# gba2 (Non-lysosomal glucosylceramidase), Danio rerio

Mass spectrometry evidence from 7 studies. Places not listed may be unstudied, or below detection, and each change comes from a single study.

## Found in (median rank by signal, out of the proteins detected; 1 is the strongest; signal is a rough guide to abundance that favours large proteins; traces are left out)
  gastrointestinal tract | #880 of 1700 (1 study)
  sperm | #1700 of 4700 (1 study)
  embryo | #3000 of 5700 (2 studies, 1600 to 4300)
  larval trunk | #3600 of 6800 (1 study)

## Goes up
  zebrafish PAC2 embryonic cell line cultured cells; day 18 (early stationary phase) vs day 7 (mid-exponential phase): 1.6-fold (n=3)

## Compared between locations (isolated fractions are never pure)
  lens of adult wild-type AB zebrafish; lens nucleus vs lens cortex: 2-fold higher (n=3)